# CRYBB3 Beta-crystallin B3 in Homo sapiens

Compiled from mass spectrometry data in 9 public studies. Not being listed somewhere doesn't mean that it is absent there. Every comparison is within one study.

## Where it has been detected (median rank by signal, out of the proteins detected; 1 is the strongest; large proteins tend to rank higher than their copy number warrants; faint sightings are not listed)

- lens [no. 22 of 880 (2 studies, 19 to 24)]
- anterior lens capsule [no. 210 of 5500 (1 study)]
- articular cartilage [no. 150 of 490 (1 study)]
- teratoma [no. 700 of 3400 (1 study)]
- stem cell-derived cardiomyocyte aggregates [no. 2200 of 4000 (1 study)]
- kidney cortex [no. 4200 of 6200 (1 study)]

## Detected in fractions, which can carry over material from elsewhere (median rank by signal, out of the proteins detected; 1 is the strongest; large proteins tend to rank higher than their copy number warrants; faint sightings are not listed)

- lens, urea-insoluble fraction [no. 75 of 400 (1 study)]

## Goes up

- embryoid body differentiation vs undifferentiated stem cells [embryoid bodies differentiated from human H9 embryonic stem cells vs human H9 embryonic stem cells]: 2x (n=3)